Title: Polar metabolites in human lymphoblastoid cell lines from typically developing males (HILIC LC-MS, negative mode)

Epstein-Barr virus-immortalized B lymphoblastoid cell lines from typically developing males were cultured in RPMI 1640 with fetal bovine serum and added glutamine. Polar metabolites were extracted with cold 80% methanol. These lines are the controls in a study of fragile X syndrome, where loss of FMRP is thought to reduce the conversion of glutamine to glutamate and its entry into the TCA cycle.

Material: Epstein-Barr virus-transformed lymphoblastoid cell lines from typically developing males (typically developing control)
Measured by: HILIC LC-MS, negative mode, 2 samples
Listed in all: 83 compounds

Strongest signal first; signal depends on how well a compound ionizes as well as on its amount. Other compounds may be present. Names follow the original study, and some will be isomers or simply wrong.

1. N-Methyl-D-aspartic acid or Glutamic acid
2. Pyroglutamic acid
3. Lactic acid
4. Aspartic acid
5. Malic acid
6. ATP
7. UDP-galactose
8. N-Acetylserine or O-Acetylserine
9. UDP-N-acetylglucosamine
10. Psicose or Glucose or Galactose
11. GABA
12. UTP
13. Ureidopropionic acid
14. Fumaric acid
15. ADP
16. N-Acetylaspartic acid
17. Galactitol or Sorbitol or Mannitol
18. AMP
19. N-Acetylmethionine
20. Fructose 1,6-bisphosphate
21. Uric acid
22. CTP
23. 3-Phosphoglyceric acid
24. N-Acetylglutamic acid
25. Hydroxyphenyllactic acid or Homovanillic acid
26. N-Formylmethionine
27. Dihydroxyacetone phosphate
28. Methylmalonic acid
29. Allantoin
30. Oxalic acid
31. Succinic acid
32. Gluconic acid
33. Valeric acid
34. 3-Hydroxy-3-methylglutaric acid
35. Glycerol 3-phosphate or Glycerol 2-phosphate
36. Fructose 6-phosphate
37. 4-Hydroxybenzaldehyde
38. Maleic acid
39. N-Acetylalanine
40. Mannose 6-phosphate
41. Glucose 1-phosphate
42. Galactose 1-phosphate
43. Glucose 6-phosphate
44. CDP-ethanolamine
45. Glycerol
46. Phosphoenolpyruvic acid
47. Arabitol or Xylitol
48. 3-Methyl-2-oxovaleric acid
49. IMP
50. Malonic acid
51. Pyruvic acid
52. NADH
53. GDP
54. CDP
55. Phosphocreatine
56. Xylose
57. GMP
58. Citramalic acid
59. Azelaic acid
60. Orotic acid
61. Glyceric acid
62. 4-Pyridoxic acid
63. ADP-glucose
64. dTMP
65. Uridine
66. GDP-mannose
67. ADP-ribose
68. Oxaloacetic acid
69. Dihydroorotic acid
70. UDP
71. Deoxycytidine
72. 2-Hydroxybutyric acid
73. N-Acetylcysteine
74. Glucosamine 6-phosphate
75. Guanosine
76. Xanthosine
77. 5-Methylcytidine
78. Glucuronic acid
79. dATP
80. CMP
81. cAMP
82. dTDP-glucose
83. dUMP

Glutamate (not separable here from N-methyl-D-aspartate) ranks first, followed by pyroglutamic acid, which can also form from glutamine or glutamate during analysis. High lactate fits the strongly glycolytic metabolism of proliferating transformed lymphocytes. Glucose 1-phosphate, galactose 1-phosphate and glucose 6-phosphate share the same value, which suggests a single unresolved signal and not separate compounds.